I79_008044 (40S ribosomal protein S27) in Cricetulus griseus

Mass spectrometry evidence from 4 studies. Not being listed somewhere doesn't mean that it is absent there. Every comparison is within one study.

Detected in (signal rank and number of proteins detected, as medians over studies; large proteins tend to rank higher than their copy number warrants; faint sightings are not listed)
CHO-K1GS cells  no. 820 of 4700 (1 study)
CHO-K1 cells  no. 820 of 4400 (3 studies, 330 to 1700)

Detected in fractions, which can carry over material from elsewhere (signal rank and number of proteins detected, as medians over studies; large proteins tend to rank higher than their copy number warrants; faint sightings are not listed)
CHO cells, subcellular fractions pooled  no. 250 of 4600 (1 study)